Title: SND1 (Staphylococcal nuclease domain-containing protein) in Canis lupus

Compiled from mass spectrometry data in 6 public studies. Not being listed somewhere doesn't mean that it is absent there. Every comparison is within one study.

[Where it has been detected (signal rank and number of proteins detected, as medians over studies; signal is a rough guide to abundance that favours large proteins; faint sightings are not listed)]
- SI-6 cells (Canis lupus familiaris with Influenza A virus)	#120 of 1300 (1 study)
- MDCK cells (Canis lupus familiaris with Influenza A virus)	#120 of 1300 (1 study)
- mammary tumor	#380 of 2000 (1 study)
- endothelial colony-forming cells	#830 of 7200 (1 study)

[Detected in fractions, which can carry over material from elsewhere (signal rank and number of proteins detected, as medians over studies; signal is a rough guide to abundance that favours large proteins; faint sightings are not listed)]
- jejunum, mucus	#560 of 3500 (1 study)
- duodenum, mucus	#630 of 3300 (1 study)
- dog uterine stromal cells, extracellular vesicles	#510 of 2200 (1 study)
- ileum, mucus	#760 of 3100 (1 study)
- distal colon, mucus	#880 of 3600 (1 study)
- proximal colon, mucus	#900 of 3200 (1 study)

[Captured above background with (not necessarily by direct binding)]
- streptavidin pull-downs from canine MDCK cells stably expressing OSBP-TurboID-HA vs streptavidin pull-downs from wild-type canine MDCK cells without TurboID | OSBP-TurboID vs wild-type cells without TurboID | 2.4× (n=3)